# Homo sapiens ZFHX3 Zinc finger homeobox protein 3

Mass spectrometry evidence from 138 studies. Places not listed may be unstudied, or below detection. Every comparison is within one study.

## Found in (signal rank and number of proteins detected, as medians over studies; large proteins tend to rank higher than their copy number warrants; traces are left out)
• iPSC-derived neuronal cells — #1100 of 7600 (1 study)
• iPSC-derived neural cells — #1200 of 8300 (1 study)
• cancer cell lines — #1200 of 7300 (1 study)
• Mast97 cells — #1600 of 8700 (1 study)
• MAST109 cells — #1600 of 8700 (1 study)
• pancreatic cancer cells — #1100 of 4000 (1 study)
• D283 Med cells — #2000 of 9600 (1 study)
• BT-20 cells — #2300 of 8100 (1 study)
• renal proximal tubular epithelial cells — #2200 of 7500 (1 study)
• renal proximal tubular epithelial cells (Homo sapiens with BK polyomavirus) — #2400 of 7500 (1 study)
• urothelial cells — #2400 of 7500 (1 study)
• urothelial cells (Homo sapiens with BK polyomavirus) — #2400 of 7500 (1 study)
• KCNR cells — #2900 of 8700 (1 study)
• HFFF-TERT fibroblasts (Homo sapiens with human cytomegalovirus) — #2700 of 7300 (1 study)
• MD55A3 cells — #2800 of 7700 (1 study)
• A549 cells (Homo sapiens with Influenza A virus) — #3200 of 8600 (3 studies, 2300 to 5500)
• HFFF-TERT fibroblasts (Homo sapiens with Human betaherpesvirus 5) — #3300 of 7800 (1 study)
• OV231 cells — #3200 of 7200 (1 study)
• WM239A cells — #3300 of 7200 (1 study)
• mesenchymal stem cells — #3200 of 6300 (1 study)
• A375 cells — #3800 of 9000 (1 study)
• prostate cancer organoids — #3400 of 7100 (1 study)
• DKFZ-BT40 cells — #3100 of 5600 (1 study)
• PANC-1 cells — #3800 of 8400 (1 study)
• HT-1080 cells — #3900 of 8900 (1 study)
• Caco-2 cells — #3500 of 7100 (2 studies, 2400 to 4700)
• HaCaT cells — #3500 of 6600 (1 study)
• TT cells — #3800 of 8100 (1 study)
• keratinocytes — #2800 of 4300 (1 study)
• cerebral organoids — #3200 of 5300 (2 studies, 990 to 5300)
• TIG-3 cells — #3600 of 6700 (1 study)
• ovarian tumor — #3500 of 6400 (1 study)
• HEK293 cells — #3900 of 7700 (3 studies, 1900 to 7500)
• iPSC-derived microglia — #3600 of 6500 (1 study)
• A549 cells — #3800 of 6900 (9 studies, middle half 3300 to 4500)
• MCF7 cells — #4200 of 8400 (4 studies, 3000 to 5600)
• induced pluripotent stem cells — #4100 of 7900 (3 studies, 3300 to 5500)
• U2OS cells — #4200 of 8000 (5 studies, 3500 to 6700)
• SUM159PT cells — #3900 of 6800 (2 studies)
• embryoid bodies — #4000 of 7200 (1 study)
• HUVEC-CS cells — #3700 of 5900 (1 study)
• DKFZ-BT66 cells — #3700 of 5700 (1 study)
• SH-SY5Y cells — #4600 of 8700 (7 studies, 2200 to 5000)
• HEK293T cells — #4900 of 9600 (3 studies, 2700 to 6600)
• A549 cells (Homo sapiens with Simian adenovirus Y25 with Severe acute respiratory syndrome coronavirus 2) — #4000 of 6400 (1 study)
• gastric cancer cell lines — #4300 of 7500 (1 study)
• HaCaT cells (Homo sapiens with Human alphaherpesvirus 1) — #4100 of 6600 (1 study)
• neural progenitor cells — #4400 of 7500 (2 studies, 4300 to 4600)
• BT-549 cells — #4600 of 7500 (1 study)
• VCaP cells — #4500 of 7100 (1 study)
• HAP1 cells — #4800 of 7900 (4 studies, 3800 to 5900)
• A2780 cells — #4700 of 7600 (2 studies, 4200 to 5200)
• SEM cells — #4900 of 8100 (1 study)
• ARPE-19 cells — #4900 of 8300 (1 study)
• melanoma cells — #4700 of 7400 (1 study)
• SK-MEL-28 cells — #5700 of 11000 (1 study)
• HepG2 cells — #5000 of 8200 (4 studies, 4400 to 6400)
• fibroblasts — #4800 of 7300 (1 study)
• BE(2)-C cells — #4800 of 7400 (1 study)
• iPSC-derived retinal pigment epithelium — #4900 of 7600 (1 study)
• Caco-2 cells (Homo sapiens with Severe acute respiratory syndrome coronavirus 2) — #4900 of 7400 (1 study)
• fibroblasts (Homo sapiens with Murine respirovirus) — #4900 of 7300 (1 study)
• fibroblasts (Homo sapiens with Human betaherpesvirus 5) — #4700 of 6900 (1 study)
• foreskin fibroblasts — #4900 of 7200 (1 study)
• kidney tubular epithelial cells — #5500 of 9200 (1 study)
• Calu-3 cells — #5000 of 7400 (1 study)
• iPSC-derived macrophages — #5600 of 9100 (1 study)
• Calu-3 cells (Homo sapiens with Severe acute respiratory syndrome coronavirus 2) — #5100 of 7400 (1 study)
• colon organoids — #5200 of 7500 (1 study)
• Flp-In T-REx 293 cells — #5700 of 8300 (1 study)
• PC-3 cells — #6200 of 9000 (1 study)
• NCI-H660 cells — #6500 of 9500 (1 study)
• Huh7 cells — #7100 of 11000 (1 study)
• 1321N1 cells — #7200 of 11000 (1 study)
• MDA-MB-468 cells — #7400 of 11000 (1 study)
• Merkel cell carcinoma xenograft tumor (Homo sapiens with Mus musculus) — #7400 of 11000 (1 study)
• LS180 cells — #7500 of 11000 (1 study)

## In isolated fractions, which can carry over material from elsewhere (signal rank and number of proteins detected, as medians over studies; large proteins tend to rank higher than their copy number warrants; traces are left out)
• Man-13 embryonic stem cells, culture medium — #150 of 2300 (1 study)
• Huh7 cells, nucleus — #980 of 4200 (1 study)
• engineered vascular tissue, ECM-enriched extract (guanidine) — #1500 of 7800 (1 study)

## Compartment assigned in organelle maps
• nucleus — NCI-H1568 cells, NCI-H1975 cells, NCI-H2009 cells, NCI-H727 cells, HEK293 cells, U2OS cells
• nucleus, including speckles — HCC827 cells, NCI-H322 cells, U251 cells

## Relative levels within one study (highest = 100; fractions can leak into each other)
• autonomic ganglia cancer cell lines 100, bone cancer cell lines 83, pleura cancer cell lines 51, soft tissue cancer cell lines 51, down to haematopoietic and lymphoid cancer cell lines 18
• MCF7 cells 100, LCC2 cells 99, HCC1187 cells 86, HCC70 cells 55, down to HCC1569 cells 39
• BT-20 cells 100, MCF7 cells 99, SUM149PT cells 83, CAL-51 cells 60, down to T47D cells 35
• MHH-CALL-4 cells 100, Kasumi-10 cells 97, COG-LL-394h cells 89, SUP-B15 cells 65, down to MOLT-3 cells 9
• TT cells 100, SU.86.86 cells 22, KYSE-270 cells 16, COR-L24 cells 12
• fractions of neural stem cells: nucleus 100, whole 21, cytosol 9

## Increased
• embryoid bodies differentiated from human H9 embryonic stem cells vs human H9 embryonic stem cells; embryoid body differentiation vs undifferentiated stem cells: 1.3-fold (n=3)
• embryoid bodies differentiated from human HS980 embryonic stem cells vs human HS980 embryonic stem cells; embryoid body differentiation vs undifferentiated stem cells: 1.9-fold (n=3)
• human HEK293T cells; chronic heat stress 39 °C for 1 day vs 37 °C, wild type: 2.5-fold (n=3)
• human HEK293T cells; chronic heat stress 39 °C for 4 days vs 37 °C, wild type: 1.7-fold (n=3)
• human HFFF-TERT fibroblasts; MG132 (from 2 h after infection) vs no MG132, in vaccinia virus infection at 12 h: 1.4-fold (n=3)
• human Huh7 hepatoma cells; MERS-CoV infection (24 h) vs mock: 4.4-fold (n=3)
• H9 human embryonic stem cells differentiating into induced neurons by NGN2 induction; day 2 vs day 0 of neuronal differentiation: 1.3-fold (n=2)
• H9 human embryonic stem cells differentiating into induced neurons by NGN2 induction; day 4 vs day 0 of neuronal differentiation: 3.2-fold (n=2)
• H9 human embryonic stem cells differentiating into induced neurons by NGN2 induction; day 6 vs day 0 of neuronal differentiation: 3.6-fold (n=2)
• H9 human embryonic stem cells differentiating into induced neurons by NGN2 induction; day 8 vs day 0 of neuronal differentiation: 4.2-fold (n=2); this study has 3 more such comparisons
• human iPSC-derived cells carrying doxycycline-inducible NGN2, cultured feeder-free; day 7 of neuronal induction vs undifferentiated iPSCs: quantified only in Day 7 neurons (n=3)
• human iPSC-derived cells carrying doxycycline-inducible NGN2, cultured feeder-free; day 14 of neuronal induction vs undifferentiated iPSCs: quantified only in Day 14 neurons (n=3)
• human induced pluripotent stem cells differentiated into keratinocytes in culture; day 17 of differentiation vs day 0: quantified only in Day 17 (n=5)
• human Ff-I01 iPSCs differentiated into hepatocyte-like cells in 2D culture; day 11 of differentiation vs day 0 iPSCs: 2.2-fold (n=3)
• human Ff-I01 iPSCs differentiated into hepatocyte-like cells in 2D culture; day 13 of differentiation vs day 0 iPSCs: 2.1-fold (n=3)
• early-stage non-small cell lung cancer tumours; large cell neuroendocrine carcinoma vs adenocarcinoma: 1.6-fold (n=10)
• human MCF7 breast cancer cells; long-term estrogen-deprived (LTED) vs parental, both serum-starved and unstimulated: 1.6-fold (n=3)
• human MCF7 breast cancer cells; long-term estrogen-deprived (LTED) cells in their own estrogen-free medium vs parental cells in normal medium: 1.7-fold (n=3)
• human MCF7 breast cancer cells; long-term estrogen deprivation vs parental regular medium: 2-fold (n=3)
• human OCI-Ly8 diffuse large B cell lymphoma cells; DOT1L inhibitor plus EZH2 inhibitor vs DMSO: 43-fold (n=4)
• human induced pluripotent stem cell-derived retinal pigment epithelium monolayers; 48 h after enzymatic dissociation vs undissociated monolayer: 1.4-fold (n=3)
• human pluripotent stem cells differentiating into cerebral organoids; 4 days vs 0 min of differentiation: 3.4-fold (n=4)
• human pluripotent stem cells differentiating into cerebral organoids; 8 days vs 0 min of differentiation: 6.5-fold (n=4)
• human naive pluripotent stem cells differentiated in 2D culture toward trophectoderm; 2% DMSO vs N2B27 medium without DMSO: 1.9-fold

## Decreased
• human A375 melanoma cells; BRAF inhibitor-resistant vs sensitive A375 cells: quantified only in Sensitive (n=3)
• human HEK293 wild-type cells; hypoxia (1% O2, 1 week) vs normoxia (21% O2): 1.8-fold (n=3)
• proliferative early-passage human IMR90 lung fibroblasts; Inflachromene (5 days) vs untreated: 2.1-fold (n=3)
• day-12 induced neurons derived from human H9 embryonic stem cells; Torin vs untreated, in quintuple ER-phagy receptor knockout: 1.6-fold (n=3)
• human induced pluripotent stem cells differentiated into keratinocytes in culture; passage 0 vs day 17 of differentiation: 1.6-fold (n=5)
• human KOLF2.1J iPSCs differentiated into neurons in culture; day 10 of neuronal differentiation vs undifferentiated iPSCs: 5.1-fold (n=5)
• immortalized human KM155C25 skeletal muscle satellite cells; differentiation day 3 (72 h) vs proliferating myoblasts (day -1): 1.6-fold (n=3)
• immortalized human KM155C25 skeletal muscle satellite cells; differentiation day 4 (96 h) vs proliferating myoblasts (day -1): 1.6-fold (n=3)
• human MDA-MB-231 breast cancer cells; palbociclib (7 days) vs DMSO, in serum-containing medium: 1.4-fold (n=2)
• human MDA-MB-231 breast cancer cells; WEHI-092 (6 h) vs DMSO: 1.8-fold (n=5)
• human OV231 ovarian cancer cells; wheldone (1 µM, 24 h) vs DMSO: 1.6-fold (n=3)
• human PC3 cells; compound T (48 h) vs DMSO: 1.8-fold (n=3)
• human SH-SY5Y neuroblastoma cells; differentiation for 10 days vs undifferentiated, wild type: 2.6-fold (n=3)

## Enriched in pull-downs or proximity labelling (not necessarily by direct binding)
• streptavidin pull-downs of biotinylated proteins from human A549 cells expressing BRD9-TurboID vs streptavidin pull-downs of biotinylated proteins from human A549 cells expressing mCherry-TurboID; BRD9-TurboID vs mCherry-TurboID control: quantified only in BRD9 untreated (n=3)
• co-immunoprecipitations from human A549-ACE2 cells; anti-SND1 pull-down vs IgG, SARS-CoV-2 infected cells: 2.3-fold (n=2)
• anti-HA pull-downs from human cultured cells arrested in mitosis with nocodazole and treated with BI-2536; PLK1-3HA pull-down vs control pull-down: quantified only in PLK1-3HA (n=6)
• streptavidin BioID pull-downs from human HEK293 T-REx Flp-In cells; BirA*-CAPAM pull-down vs BirA* alone: quantified only in CAPAM bait (n=3)
• streptavidin pull-downs from human HEK293T cells transiently expressing BirA* fusion proteins; HDAC1-BirA* pull-down vs BirA*-NLS: 3.3-fold (n=3)
• streptavidin pull-downs from human HEK293T cells transiently expressing BirA* fusion proteins; BirA*-CoREST1 pull-down vs BirA*-NLS: 3-fold (n=3)
• streptavidin pull-downs from human HEK293T cells transiently expressing BirA* fusion proteins; BirA*-PHF21A pull-down vs BirA*-NLS: 15-fold (n=3)
• streptavidin pull-downs of biotinylated proteins from human HEK293T cells expressing miniTurbo fusions; MAFG miniTurbo pull-down (DMSO) vs NLS-miniTurbo control: quantified only in MAFG DMSO (n=2)
• streptavidin pull-downs of BioID fusions from human LNCaP cells; FOXA1-BioID vs GFP-BioID: 2.7-fold (n=3)
• streptavidin pull-downs of biotinylated proteins from human MRC-5/hTERT lung fibroblasts expressing TurboID fusions; IRF9-TurboID vs TurboID-GFP, both with IFN-α2 for 20 min: quantified only in IRF9 20 min (n=3)
• streptavidin pull-downs of biotinylated proteins from human MRC-5/hTERT lung fibroblasts expressing TurboID fusions; IRF9-TurboID vs TurboID-GFP, both with IFN-α2 for 120 min: quantified only in IRF9 120 min (n=3)
• streptavidin pull-downs from human U2OS cells expressing myc-BirA* constructs; myc-BirA*-TLE1 proximity labelling vs myc-BirA* alone: quantified only in TLE1 bait (n=2)
• streptavidin pull-downs from human U2OS cells expressing myc-BirA* constructs; myc-BirA*-TLE3 proximity labelling vs myc-BirA* alone: quantified only in TLE3 bait (n=2)
• RIME chromatin pull-downs from human VCaP cells; SUMO2/3 pull-down vs IgG control pull-down, vehicle-treated: quantified only in SUMO DMSO vehicle (n=3)
• streptavidin pull-downs of biotinylated proteins from human WM164 melanoma cells expressing TurboID; TurboID-MAFG proximity labeling vs TurboID-NLS control: 5.1-fold (n=3)

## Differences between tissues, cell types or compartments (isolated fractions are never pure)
• human neural stem cells; nucleus vs whole cell input: 4.4-fold higher (n=4)
• human neural stem cells; nucleus vs cytosol: 10-fold higher (n=4)

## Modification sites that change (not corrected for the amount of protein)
• K1194 acetylation (Q15911): human HAP1 cells; MS-275 (3 µM, 6 h) vs untreated: 1.4-fold higher (n=3)
• K1194 acetylation (Q15911): human HAP1 cells; MS-275 (3 µM, 24 h) vs untreated: 2-fold higher (n=3)
• K1194 acetylation (Q15911): human HAP1 cells; HDAC2 knockout with catalytically inactive HDAC2 vs wild type: 2.2-fold higher (n=3)
• K1194 acetylation (Q15911): human HAP1 cells; HDAC3 knockout with catalytically inactive HDAC3 vs wild type: 2-fold higher (n=3)
• K520 acetylation (Q15911): human HAP1 cells; HDAC3 knockout with catalytically inactive HDAC3 vs wild type: 1.6-fold higher (n=3)
• K724 acetylation (Q15911): human HAP1 cells; HDAC3 knockout with catalytically inactive HDAC3 vs wild type: 1.4-fold higher (n=3)
• S1189 phosphorylation (Q15911): human pluripotent stem cells differentiating into cerebral organoids; 4 days vs 0 min of differentiation: 3-fold higher (n=4)
• S1189 phosphorylation (Q15911): human pluripotent stem cells differentiating into cerebral organoids; 8 days vs 0 min of differentiation: 5.9-fold higher (n=4)
• S1204 phosphorylation (Q15911): human RPE-1 retinal pigment epithelial cells; DYRK1A(WT)-SFB overexpression vs parental: 1.7-fold lower (n=4)
• S1204 phosphorylation (Q15911): human RPE-1 retinal pigment epithelial cells; kinase-dead DYRK1A(K188R)-SFB vs wild-type DYRK1A-SFB overexpression: 1.6-fold higher (n=4)
• S1204 phosphorylation (Q15911): human pluripotent stem cells differentiating into cerebral organoids; 4 days vs 0 min of differentiation: 3.4-fold higher (n=4)
• S1204 phosphorylation (Q15911): human pluripotent stem cells differentiating into cerebral organoids; 8 days vs 0 min of differentiation: 5.9-fold higher (n=4)
• S1204 phosphorylation (Q15911): human SW-480 colorectal adenocarcinoma cells; LB-100 (4 µM, 12 h) vs untreated: 1.5-fold lower (n=4)
• S1347 phosphorylation (Q15911): human BT-474 cells; 10% serum (10 min) vs untreated: 2.3-fold lower (n=4)
• S1590 phosphorylation (Q15911): human HaCaT cells; 10% serum (10 min) vs untreated: 3.7-fold lower (n=4)
• S2226 phosphorylation (Q15911): human cardiac myocytes (HCM) in culture; 10% serum (10 min) vs untreated: 8.3-fold lower (n=4)
• S2226 phosphorylation (Q15911): human DLD-1 cells; 10% serum (10 min) vs untreated: 4.6-fold lower (n=4)
• S2226 and/or S2230 phosphorylation (Q15911): human SH-SY5Y neuroblastoma cells, serum-starved for 4 h; insulin (10 nM, 15 min) vs unstimulated: 2.1-fold lower (n=5)
• S2226 and/or S2230 phosphorylation (Q15911): human SH-SY5Y neuroblastoma cells, serum-starved for 4 h; IGF-1 (10 nM, 15 min) vs unstimulated: 1.7-fold lower (n=6)
• S2226 and/or S2230 phosphorylation (Q15911): human SH-SY5Y neuroblastoma cells, serum-starved for 4 h; 1Ins analog (10 nM, 15 min) vs unstimulated: 1.7-fold lower (n=6)
• S2230 phosphorylation (Q15911): human pluripotent stem cells differentiating into cerebral organoids; 4 days vs 0 min of differentiation: 4.3-fold higher (n=4)
• S2230 phosphorylation (Q15911): human pluripotent stem cells differentiating into cerebral organoids; 8 days vs 0 min of differentiation: 7.7-fold higher (n=4)
• S2230 phosphorylation (Q15911): human SW-480 colorectal adenocarcinoma cells; LB-100 (4 µM, 12 h) vs untreated: 1.6-fold lower (n=4)
• S2500 phosphorylation (Q15911): human BT-474 cells; 10% serum (10 min) vs untreated: 31-fold lower (n=4)
• S2625 phosphorylation (Q15911): human PANC-1 pancreatic carcinoma cells; vvDD-IL2 vaccinia virus infection vs mock: 1.4-fold lower (n=4)
• S2625 phosphorylation (Q15911): human RPE-1 retinal pigment epithelial cells; DYRK1A(WT)-SFB overexpression vs parental: 3.7-fold lower (n=4)
• S2625 phosphorylation (Q15911): human RPE-1 retinal pigment epithelial cells; kinase-dead DYRK1A(K188R)-SFB vs wild-type DYRK1A-SFB overexpression: 4-fold higher (n=4)
• S2625 phosphorylation (Q15911): human pluripotent stem cells differentiating into cerebral organoids; 4 days vs 0 min of differentiation: 7.9-fold higher (n=4)
• S2625 phosphorylation (Q15911): human pluripotent stem cells differentiating into cerebral organoids; 8 days vs 0 min of differentiation: 12-fold higher (n=4)
• S2786 phosphorylation (Q15911): human DLD-1 cells; 10% serum (10 min) vs untreated: 1.9-fold higher (n=4)
• S2789 phosphorylation (Q15911): human cardiac myocytes (HCM) in culture; 10% serum (10 min) vs untreated: 4.2-fold lower (n=4)
• S2795 phosphorylation (Q15911): human SW-480 colorectal adenocarcinoma cells; LB-100 (4 µM, 12 h) vs untreated: 1.7-fold lower (n=4)
• S2801 phosphorylation (Q15911): human BL-2 Burkitt lymphoma cells; 30 min anti-IgM stimulation vs unstimulated, both with DMSO solvent: 1.3-fold higher (n=2)
• S2801 phosphorylation (Q15911): human DLD-1 cells; 10% serum (10 min) vs untreated: 1.8-fold higher (n=4)
• S2896 phosphorylation (Q15911): human pancreatic ductal adenocarcinoma cells; copanlisib plus subasumstat (24 h) vs vehicle control (24 h): 1.5-fold higher (n=3)
• S2896 phosphorylation (Q15911): human RPE-1 retinal pigment epithelial cells; DYRK1A(WT)-SFB overexpression vs parental: 1.3-fold higher (n=4)
• S2896 phosphorylation (Q15911): human RPE-1 retinal pigment epithelial cells; kinase-dead DYRK1A(K188R)-SFB vs wild-type DYRK1A-SFB overexpression: 1.4-fold lower (n=4)
• S3161 phosphorylation (Q15911): human cardiac myocytes (HCM) in culture; 10% serum (10 min) vs untreated: 1.7-fold lower (n=4)
• S3418 phosphorylation (Q15911): human HaCaT cells; 10% serum (10 min) vs untreated: 11-fold lower (n=4)
• S3432 phosphorylation (Q15911): human pancreatic ductal adenocarcinoma cells; copanlisib plus subasumstat (24 h) vs vehicle control (24 h): 1.7-fold higher (n=3)
• S3432 phosphorylation (Q15911): differentiated human SGBS adipocytes at day 12; 2 µM rosiglitazone vs solvent control: quantified only in solvent (n=4)
• S3432 phosphorylation (Q15911): human pluripotent stem cells differentiating into cerebral organoids; 4 days vs 0 min of differentiation: 4.5-fold higher (n=4)
• S3432 phosphorylation (Q15911): human pluripotent stem cells differentiating into cerebral organoids; 8 days vs 0 min of differentiation: 9.4-fold higher (n=4)
• S3448 phosphorylation (Q15911): human PANC-1 pancreatic carcinoma cells; vvDD-IL2 vaccinia virus infection vs mock: 1.3-fold higher (n=4)
• S571 phosphorylation (Q15911): human BL-2 Burkitt lymphoma cells; 30 min anti-IgM stimulation vs unstimulated, both with DMSO solvent: 2-fold higher (n=2)
• S571 phosphorylation (Q15911): human BT-474 cells; 10% serum (10 min) vs untreated: 12-fold higher (n=4)
• S571 phosphorylation (Q15911): human cardiac myocytes (HCM) in culture; 10% serum (10 min) vs untreated: 20-fold higher (n=4)